== Proteome of post-mortem human skull from donors without COVID-19 (rows 1–275 of 3308) ==

Pieces of calvarial skull bone, which contain bone marrow, were collected at autopsy from donors with no history of COVID-19 as controls for a study of the skull–meninges–brain axis. Cells were released from formalin-fixed tissue by mincing or grinding, lysed, and proteins measured by label-free data-independent mass spectrometry.

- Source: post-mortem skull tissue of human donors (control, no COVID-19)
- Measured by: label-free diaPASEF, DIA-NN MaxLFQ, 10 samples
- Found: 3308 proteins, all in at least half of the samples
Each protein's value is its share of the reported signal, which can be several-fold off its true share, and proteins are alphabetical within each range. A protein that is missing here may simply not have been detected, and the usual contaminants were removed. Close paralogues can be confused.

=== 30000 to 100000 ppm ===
ALB (Albumin) [P02768]; COL1A1 (Collagen alpha-1(I) chain) [P02452]; COL1A2 (Collagen alpha-2(I) chain) [P08123]; H4C1 (Histone H4) [P62805].

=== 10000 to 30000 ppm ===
FGB (Fibrinogen beta chain) [P02675]; H2AX/H2AC21 (Histone H2AX) [P16104]; HBB (Hemoglobin subunit beta) [P68871]; HP (Haptoglobin) [P00738]; IGHA1/IGHA2 (Immunoglobulin heavy constant alpha 1) [P01876]; IGKV3-20 (Immunoglobulin kappa variable 3-20) [P01619]; PRTN3 (Myeloblastin) [P24158]; SERPINA1 (Alpha-1-antitrypsin) [P01009]; SERPINA3 (Alpha-1-antichymotrypsin) [P01011].

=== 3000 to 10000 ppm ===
A2M (Alpha-2-macroglobulin) [P01023]; C1QB (Complement C1q subcomponent subunit B) [P02746]; C3 (Complement C3) [P01024]; COL3A1 (Collagen alpha-1(III) chain) [P02461]; CTSG (Cathepsin G) [P08311]; DEFA1/DEFA3 (Neutrophil defensin 1) [P59665]; FABP4 (Fatty acid-binding protein, adipocyte) [P15090]; FGA (Fibrinogen alpha chain) [P02671]; FGG (Fibrinogen gamma chain) [P02679]; FTL (Ferritin light chain) [P02792]; H2AC21 (Histone H2A type 2-B) [Q8IUE6]; H2BC5 (Histone H2B type 1-D) [P58876]; H3-7 (Histone H3-7) [Q5TEC6]; HBA1 (Hemoglobin subunit alpha) [P69905]; HBD (Hemoglobin subunit delta) [P02042].
IGHG1 (Immunoglobulin heavy constant gamma 1) [P01857]; IGHG2 (Immunoglobulin heavy constant gamma 2) [P01859]; IGHM (Immunoglobulin heavy constant mu) [P01871]; IGHV6-1 (Immunoglobulin heavy variable 6-1) [A0A0B4J1U7]; IGKC (Immunoglobulin kappa constant) [P01834]; IGKV3D-20 (Immunoglobulin kappa variable 3D-20) [A0A0C4DH25]; LTF (Lactotransferrin) [P02788]; POTEF/ACTB/ACTG1/… (POTE ankyrin domain family member F) [A5A3E0]; PRDX2 (Peroxiredoxin-2) [P32119]; PRG2 (Bone marrow proteoglycan) [P13727]; SLC4A1 (Band 3 anion transport protein) [P02730]; STOM (Stomatin) [P27105]; TF (Serotransferrin) [P02787]; VIM (Vimentin) [P08670]; VTN (Vitronectin) [P04004].

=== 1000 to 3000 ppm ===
A1BG (Alpha-1B-glycoprotein) [P04217]; ABCB9 (ABC-type oligopeptide transporter ABCB9) [Q9NP78]; ACTB/ACTG1 (Actin, cytoplasmic 1) [P60709]; ALAD (Delta-aminolevulinic acid dehydratase) [P13716]; AMBP (Protein AMBP) [P02760]; ANXA2 (Annexin A2) [P07355]; ANXA5 (Annexin A5) [P08758]; AOC3 (Amine oxidase [copper-containing] 3) [Q16853]; APCS (Serum amyloid P-component) [P02743]; APOA1 (Apolipoprotein A-I) [P02647]; APOD (Apolipoprotein D) [P05090]; AZU1 (Azurocidin) [P20160]; C4A/C4B (Complement C4-A) [P0C0L4].
CA1 (Carbonic anhydrase 1) [P00915]; CHAD (Chondroadherin) [O15335]; COL4A1 (Collagen alpha-1(IV) chain) [P02462]; COL5A1 (Collagen alpha-1(V) chain) [P20908]; COL6A2 (Collagen alpha-2(VI) chain) [P12110]; COL6A3 (Collagen alpha-3(VI) chain) [P12111]; CP (Ceruloplasmin) [P00450]; CRP (C-reactive protein) [P02741]; DDT (D-dopachrome decarboxylase) [P30046]; DPT (Dermatopontin) [Q07507]; EEF1G (Elongation factor 1-gamma) [P26641]; ELANE (Neutrophil elastase) [P08246]; F9 (Coagulation factor IX) [P00740].
FBN1 (Fibrillin-1) [P35555]; FTH1 (Ferritin heavy chain) [P02794]; H3-4 (Histone H3.1t) [Q16695]; HPX (Hemopexin) [P02790]; HRG (Histidine-rich glycoprotein) [P04196]; HSP90AB1 (Heat shock protein HSP 90-beta) [P08238]; HSP90B1 (Endoplasmin) [P14625]; HSPE1 (10 kDa heat shock protein, mitochondrial) [P61604]; IGHG4 (Immunoglobulin heavy constant gamma 4) [P01861]; IGHV1OR15-1_HUMAN (Immunoglobulin heavy variable 1/OR15-1 (non-functional)) [A0A075B7D0]; IGHV2-70D (Immunoglobulin heavy variable 2-70D) [A0A0C4DH43]; IGHV3-49 (Immunoglobulin heavy variable 3-49) [A0A0A0MS15]; IGHV3-7 (Immunoglobulin heavy variable 3-7) [P01780].
IGHV3-74 (Immunoglobulin heavy variable 3-74) [A0A0B4J1X5]; IGKV2-28/IGKV2D-29/IGKV2-40/… (Immunoglobulin kappa variable 2-28) [A0A075B6P5]; IGKV3-11 (Immunoglobulin kappa variable 3-11) [P04433]; IGKV3D-15 (Immunoglobulin kappa variable 3D-15) [A0A087WSY6]; IGKV4-1 (Immunoglobulin kappa variable 4-1) [P06312]; IGLL5 (Immunoglobulin lambda-like polypeptide 5) [B9A064]; IGLV7-46/IGLV7-43 (Immunoglobulin lambda variable 7-46) [A0A075B6I9]; ITIH2 (Inter-alpha-trypsin inhibitor heavy chain H2) [P19823]; KIF20B (Kinesin-like protein KIF20B) [Q96Q89]; KNG1 (Kininogen-1) [P01042]; LDHA (L-lactate dehydrogenase A chain) [P00338]; LMNA (Prelamin-A/C) [P02545]; LRG1 (Leucine-rich alpha-2-glycoprotein) [P02750].
LUM (Lumican) [P51884]; LYZ (Lysozyme C) [P61626]; MPO (Myeloperoxidase) [P05164]; MYH9 (Myosin-9) [P35579]; OGN (Mimecan) [P20774]; ORM1 (Alpha-1-acid glycoprotein 1) [P02763]; PKM (Pyruvate kinase PKM) [P14618]; PLG (Plasminogen) [P00747]; PPIB (Peptidyl-prolyl cis-trans isomerase B) [P23284]; PRDX1 (Peroxiredoxin-1) [Q06830]; PRDX3 (Thioredoxin-dependent peroxide reductase, mitochondrial) [P30048]; PRDX6 (Peroxiredoxin-6) [P30041]; PTX3 (Pentraxin-related protein PTX3) [P26022].
PXN (Paxillin) [P49023]; RETN (Resistin) [Q9HD89]; RNASE3 (Eosinophil cationic protein) [P12724]; RPS27A (Ubiquitin-ribosomal protein eS31 fusion protein) [P62979]; S100A6 (Protein S100-A6) [P06703]; S100A8 (Protein S100-A8) [P05109]; S100A9 (Protein S100-A9) [P06702]; SERPINC1 (Antithrombin-III) [P01008]; SERPINF1 (Pigment epithelium-derived factor) [P36955]; SERPING1 (Plasma protease C1 inhibitor) [P05155]; SOD3 (Extracellular superoxide dismutase [Cu-Zn]) [P08294]; SPP2 (Secreted phosphoprotein 24) [Q13103]; STXBP5 (Syntaxin-binding protein 5) [Q5T5C0].
TGFBI (Transforming growth factor-beta-induced protein ig-h3) [Q15582]; THBS1 (Thrombospondin-1) [P07996]; TKT (Transketolase) [P29401]; TTR (Transthyretin) [P02766]; TUBA1C (Tubulin alpha-1C chain) [Q9BQE3]; VCAN (Versican core protein) [P13611].

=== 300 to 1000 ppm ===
A0A0G2JRQ6 (Ig-like domain-containing protein); ACTA1 (Actin, alpha skeletal muscle) [P68133]; ACTN4 (Alpha-actinin-4) [O43707]; AHCY (Adenosylhomocysteinase) [P23526]; AHSG (Alpha-2-HS-glycoprotein) [P02765]; ANK1 (Ankyrin-1) [P16157]; ANXA1 (Annexin A1) [P04083]; ANXA6 (Annexin A6) [P08133]; APOB (Apolipoprotein B-100) [P04114]; APOE (Apolipoprotein E) [P02649]; ATP5F1A (ATP synthase F(1) complex subunit alpha, mitochondrial) [P25705]; ATP5F1B (ATP synthase F(1) complex subunit beta, mitochondrial) [P06576]; AZGP1 (Zinc-alpha-2-glycoprotein) [P25311]; BGN (Biglycan) [P21810]; C4BPA (C4b-binding protein alpha chain) [P04003]; C5 (Complement C5) [P01031]; C9 (Complement component C9) [P02748]; CA2 (Carbonic anhydrase 2) [P00918]; CAMP (Cathelicidin antimicrobial peptide) [P49913]; CAT (Catalase) [P04040]; CD163 (Scavenger receptor cysteine-rich type 1 protein M130) [Q86VB7]; CD36 (Platelet glycoprotein 4) [P16671]; CD5L (CD5 antigen-like) [O43866]; CFH (Complement factor H) [P08603].
CHD9/CHD8/CHD7 (Chromodomain-helicase-DNA-binding protein 9) [Q3L8U1]; CLIC1 (Chloride intracellular channel protein 1) [O00299]; CLU (Clusterin) [P10909]; COL12A1 (Collagen alpha-1(XII) chain) [Q99715]; COL18A1 (Collagen alpha-1(XVIII) chain) [P39060]; COL4A2 (Collagen alpha-2(IV) chain) [P08572]; COX5A (Cytochrome c oxidase subunit 5A, mitochondrial) [P20674]; CREG1 (Protein CREG1) [O75629]; CSTB (Cystatin-B) [P04080]; CTSD (Cathepsin D) [P07339]; CTSZ (Cathepsin Z) [Q9UBR2]; DCN (Decorin) [P07585]; DCXR (L-xylulose reductase) [Q7Z4W1]; EEF1A2 (Elongation factor 1-alpha 2) [Q05639]; EHD2 (EH domain-containing protein 2) [Q9NZN4]; EPHX1 (Epoxide hydrolase 1) [P07099]; EPX (Eosinophil peroxidase) [P11678]; F13A1 (Coagulation factor XIII A chain) [P00488]; F2 (Prothrombin) [P00734]; FLNA (Filamin-A) [P21333]; FN1 (Fibronectin) [P02751]; FRMD4B (FERM domain-containing protein 4B) [Q9Y2L6]; GANAB (Neutral alpha-glucosidase AB) [Q14697]; GAPDH (Glyceraldehyde-3-phosphate dehydrogenase) [P04406].
GC (Vitamin D-binding protein) [P02774]; GCA (Grancalcin) [P28676]; GPD1 (Glycerol-3-phosphate dehydrogenase [NAD(+)], cytoplasmic) [P21695]; GSN (Gelsolin) [P06396]; GSS (Glutathione synthetase) [P48637]; H1-0 (Histone H1.0) [P07305]; H1-4/H1-3/H1-2 (Histone H1.4) [P10412]; H2AC20/H2AC18 (Histone H2A type 2-C) [Q16777]; H2AZ1/H2AZ2 (Histone H2A.Z) [P0C0S5]; HIRIP3 (HIRA-interacting protein 3) [Q9BW71]; HSD17B10 (3-hydroxyacyl-CoA dehydrogenase type-2) [Q99714]; HSP90AA1 (Heat shock protein HSP 90-alpha) [P07900]; HSPA5 (Endoplasmic reticulum chaperone BiP) [P11021]; HSPA8 (Heat shock cognate 71 kDa protein) [P11142]; HSPB1 (Heat shock protein beta-1) [P04792]; HSPG2 (Basement membrane-specific heparan sulfate proteoglycan core protein) [P98160]; HTRA1 (Serine protease HTRA1) [Q92743]; HYI (Putative hydroxypyruvate isomerase) [Q5T013]; IGF2 (Insulin-like growth factor 2) [P01344]; IGHG3 (Immunoglobulin heavy constant gamma 3) [P01860]; IGHV3-33 (Immunoglobulin heavy variable 3-33) [P01772]; IGHV3OR16-12_HUMAN (Immunoglobulin heavy variable 3/OR16-12 (non-functional)) [A0A075B7B8]; IGKV1-5 (Immunoglobulin kappa variable 1-5) [P01602]; IGKV1D-33/IGKV1-33 (Immunoglobulin kappa variable 1D-33) [P01593].
IGKV2D-24/IGKV2-24 (Probable non-functional immunoglobulin kappa variable 2D-24) [A0A075B6R9]; IQGAP1 (Ras GTPase-activating-like protein IQGAP1) [P46940]; ITIH1 (Inter-alpha-trypsin inhibitor heavy chain H1) [P19827]; ITIH4 (Inter-alpha-trypsin inhibitor heavy chain H4) [Q14624]; JCHAIN (Immunoglobulin J chain) [P01591]; KCTD12 (BTB/POZ domain-containing protein KCTD12) [Q96CX2]; LAMC1 (Laminin subunit gamma-1) [P11047]; LAP3 (Cytosol aminopeptidase) [P28838]; LDHB (L-lactate dehydrogenase B chain) [P07195]; LGALS1 (Galectin-1) [P09382]; LGALS3 (Galectin-3) [P17931]; LIPE (Hormone-sensitive lipase) [Q05469]; LMNB2 (Lamin-B2) [Q03252]; LSM3 (U6 snRNA-associated Sm-like protein LSm3) [P62310]; MIF (Macrophage migration inhibitory factor) [P14174]; MSN (Moesin) [P26038]; NCEH1 (Neutral cholesterol ester hydrolase 1) [Q6PIU2]; NCL (Nucleolin) [P19338]; NID1 (Nidogen-1) [P14543]; NME1 (Nucleoside diphosphate kinase A) [P15531]; NPM1 (Nucleophosmin) [P06748]; OLFML3 (Olfactomedin-like protein 3) [Q9NRN5]; ORM2 (Alpha-1-acid glycoprotein 2) [P19652]; OSBPL8 (Oxysterol-binding protein-related protein 8) [Q9BZF1].
PDIA3 (Protein disulfide-isomerase A3) [P30101]; PPIA (Peptidyl-prolyl cis-trans isomerase A) [P62937]; PRDX4 (Peroxiredoxin-4) [Q13162]; PRELP (Prolargin) [P51888]; PROS1 (Vitamin K-dependent protein S) [P07225]; PSMA4 (Proteasome subunit alpha type-4) [P25789]; PSME1 (Proteasome activator complex subunit 1) [Q06323]; RAC2/RAC1 (Ras-related C3 botulinum toxin substrate 2) [P15153]; RACK1 (Small ribosomal subunit protein RACK1) [P63244]; RBP4 (Retinol-binding protein 4) [P02753]; RHOC/RHOA (Rho-related GTP-binding protein RhoC) [P08134]; RNASE2 (Non-secretory ribonuclease) [P10153]; RPIA (Ribose-5-phosphate isomerase) [P49247]; RPL35A (Large ribosomal subunit protein eL33) [P18077]; RPL6 (Large ribosomal subunit protein eL6) [Q02878]; RPL8 (Large ribosomal subunit protein uL2) [P62917]; RPN1 (Dolichyl-diphosphooligosaccharide--protein glycosyltransferase subunit 1) [P04843]; RPS15A (Small ribosomal subunit protein uS8) [P62244]; RPS9 (Small ribosomal subunit protein uS4) [P46781]; RPSA (Small ribosomal subunit protein uS2) [P08865]; S100A4 (Protein S100-A4) [P26447]; SELENBP1 (Methanethiol oxidase) [Q13228]; SERPINB1 (Leukocyte elastase inhibitor) [P30740]; SERPIND1 (Heparin cofactor 2) [P05546].
SHROOM3 (Protein Shroom3) [Q8TF72]; SLC25A5/SLC25A4/SLC25A6 (ADP/ATP translocase 2) [P05141]; SLC2A1 (Solute carrier family 2, facilitated glucose transporter member 1) [P11166]; SNRPB/SNRPN (Small nuclear ribonucleoprotein-associated proteins B and B') [P14678]; SNRPGP15/SNRPG (Putative small nuclear ribonucleoprotein G-like protein 15) [A8MWD9]; SOD2 (Superoxide dismutase [Mn], mitochondrial) [P04179]; SOST (Sclerostin) [Q9BQB4]; SPP1 (Osteopontin) [P10451]; SPTA1 (Spectrin alpha chain, erythrocytic 1) [P02549]; SPTB (Spectrin beta chain, erythrocytic) [P11277]; SPTBN1 (Spectrin beta chain, non-erythrocytic 1) [Q01082]; SRSF3 (Serine/arginine-rich splicing factor 3) [P84103]; SSR1 (Translocon-associated protein subunit alpha) [P43307]; SYNE1 (Nesprin-1) [Q8NF91]; TPI1 (Triosephosphate isomerase) [P60174]; TPM3 (Tropomyosin alpha-3 chain) [P06753]; TPM4 (Tropomyosin alpha-4 chain) [P67936]; TPSB2/TPSAB1 (Tryptase beta-2) [P20231]; TRAP1 (Heat shock protein 75 kDa, mitochondrial) [Q12931]; TTN (Titin) [Q8WZ42]; TXNDC5 (Thioredoxin domain-containing protein 5) [Q8NBS9]; VCL (Vinculin) [P18206]; VWF (von Willebrand factor) [P04275]; YLPM1 (YLP motif-containing protein 1) [P49750].
YWHAB (14-3-3 protein beta/alpha) [P31946]; YWHAE (14-3-3 protein epsilon) [P62258]; YWHAZ (14-3-3 protein zeta/delta) [P63104]; ZSWIM9 (Uncharacterized protein ZSWIM9) [Q86XI8].

Besides bone collagen I, the list is rich in proteins of myeloid cells of the marrow, such as myeloblastin, cathepsin G, neutrophil defensins, lactotransferrin and bone marrow proteoglycan. Plasma proteins, immunoglobulins and hemoglobin are abundant, reflecting the blood content of marrow, and adipocyte FABP4 points to marrow fat.